PORCN, Protein-serine O-palmitoleoyltransferase porcupine in Homo sapiens

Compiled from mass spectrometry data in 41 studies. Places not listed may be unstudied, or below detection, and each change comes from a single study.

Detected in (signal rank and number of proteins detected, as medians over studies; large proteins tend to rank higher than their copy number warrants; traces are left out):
  iPSC-derived dopaminergic neurons  #2000 of 8800 (1 study)
  skeletal muscle fibers  #1600 of 3200 (1 study)
  dentate gyrus  #2400 of 4900 (1 study)
  telencephalic organoids  #2700 of 5900 (1 study)
  granulosa cells  #2400 of 4600 (2 studies, 1900 to 3000)
  SW620 cells  #3100 of 6500 (1 study)
  RCC4 cells  #3300 of 6300 (1 study)
  pluripotent stem cell-derived neurons  #2600 of 4100 (1 study)
  interventricular septum  #3200 of 5400 (1 study)
  skeletal muscle  #3400 of 5100 (1 study)
  CA1 region of hippocampus  #3500 of 5300 (1 study)
  tumor pericytes  #3700 of 5600 (1 study)
  adrenal gland  #4100 of 6900 (2 studies, 3700 to 4500)
  hippocampus  #3600 of 5300 (1 study)
  N/TERT-1 keratinocytes  #4200 of 6900 (1 study)
  MDA-MB-231 cells  #4700 of 7800 (2 studies, 3900 to 5400)
  myocardium  #4100 of 6000 (1 study)
  hepatic stellate cells  #4400 of 6400 (1 study)
  Huh7 cells  #5100 of 8000 (2 studies, 3600 to 6600)
  HaCaT cells  #5700 of 8400 (1 study)
  PSN1 cells  #5900 of 8900 (1 study)

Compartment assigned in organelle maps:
  golgi apparatus (UniProt gives endoplasmic reticulum)  SGBS adipocytes
  endoplasmic reticulum  iNeurons

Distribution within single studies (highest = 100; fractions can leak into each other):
  HCC1954 cells 100, HCC1569 cells 88, SK-BR-3 cells 80, HCC70 cells 76, down to HCC1187 cells 43
  MDA-MB-157 cells 100, SUM149PT cells 48, T47D cells 23, HCC1419 cells 22, down to CAL-51 cells 14
  TALL-104 cells 100, Kasumi-10 cells 86, CCRF-SB cells 68, NALM-16 cells 64, down to COG-LL-319h cells 21
  fractions of MDA-MB-231 cells: motile vesicles 100, large extracellular vesicles 58, blebbisomes 39, small extracellular vesicles 2

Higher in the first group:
  10-week cortical organoids differentiated from human induced pluripotent stem cells vs human induced pluripotent stem cells (UCLiOO017-A-1 line); cortical organoids (IDMA medium) vs undifferentiated iPSCs: quantified only in IDMA organoid (n=3)
  10-week cortical organoids differentiated from human induced pluripotent stem cells vs human induced pluripotent stem cells (UCLiOO017-A-1 line); cortical organoids (BrainPhys medium) vs undifferentiated iPSCs: quantified only in BrainPhys organoid (n=3)
  proliferative early-passage human IMR90 lung fibroblasts; Inflachromene (5 days) vs untreated: 2.4-fold (n=3)
  human IMR90 lung fibroblasts; replicative senescent vs proliferative cells: 2.3-fold (n=4)
  human IMR90 lung fibroblasts; replicative senescence vs proliferative cells: 2.3-fold (n=4)
  H9 human embryonic stem cells differentiating into induced neurons by NGN2 induction; day 1 vs day 0 of neuronal differentiation: 2.1-fold (n=2)
  H9 human embryonic stem cells differentiating into induced neurons by NGN2 induction; day 2 vs day 0 of neuronal differentiation: 3-fold (n=2)
  H9 human embryonic stem cells differentiating into induced neurons by NGN2 induction; day 4 vs day 0 of neuronal differentiation: 2.8-fold (n=2)
  H9 human embryonic stem cells differentiating into induced neurons by NGN2 induction; day 6 vs day 0 of neuronal differentiation: 2.7-fold (n=2); this study has 3 more such comparisons
  human Ff-I01 iPSCs differentiated into hepatocyte-like cells in 2D culture; day 4 of differentiation vs day 0 iPSCs: 9-fold (n=2)
  human Ff-I01 iPSCs differentiated into hepatocyte-like cells in 2D culture; day 7 of differentiation vs day 0 iPSCs: 23-fold (n=3)
  human Ff-I01 iPSCs differentiated into hepatocyte-like cells in 2D culture; day 9 of differentiation vs day 0 iPSCs: 17-fold (n=3)
  human Ff-I01 iPSCs differentiated into hepatocyte-like cells in 2D culture; day 11 of differentiation vs day 0 iPSCs: 13-fold (n=3); this study has 3 more such comparisons
  in vitro differentiated human SGBS adipocytes; 10 µM TBBPA vs DMSO (8 days): 1.7-fold (n=4)
  in vitro differentiated human SGBS adipocytes; 10 µM TCBPA vs DMSO (8 days): 1.6-fold (n=4)
  human UM-Chor1 chordoma cells expressing Cas9; TBXT-inhibiting DARPin D4 vs control DARPin E3_5, both with non-targeting sgRNA: 2.3-fold (n=3)

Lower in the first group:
  immortalized human KM155C25 skeletal muscle satellite cells; differentiation day 3 (72 h) vs proliferating myoblasts (day -1): 1.5-fold (n=3)
  immortalized human KM155C25 skeletal muscle satellite cells; differentiation day 4 (96 h) vs proliferating myoblasts (day -1): 1.6-fold (n=3)
  human LNCaP prostate cancer cells vs human RWPE-1 benign prostate epithelial cells; LNCaP prostate cancer cells vs benign RWPE-1 cells, both in MEM: quantified only in RWPE-1 MEM (n=3)
  tissue-engineered human veins; reconditioning with whole blood vs decellularized: 1.8-fold (n=15)

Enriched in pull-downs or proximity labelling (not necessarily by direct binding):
  streptavidin pull-downs of biotinylated proteins from human HEK293 T-REx cells expressing miniTurboID-V5; PRICKLE2 miniTurboID vs miniTurboID alone: quantified only in PRICKLE2 bait (n=5)

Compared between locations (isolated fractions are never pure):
  Homo sapiens CD4+ T cells; membrane/organelle fraction vs cytosol, resting cells: 2.4-fold higher (n=3)
  cortical brain tissue of healthy adult humans; isolated cerebral vessels vs bulk cortical tissue: 9.7-fold higher (n=4)
  extracellular vesicles from human MDA-MB-231 breast cancer cells; MoVes vs small EVs: 56-fold higher (n=3)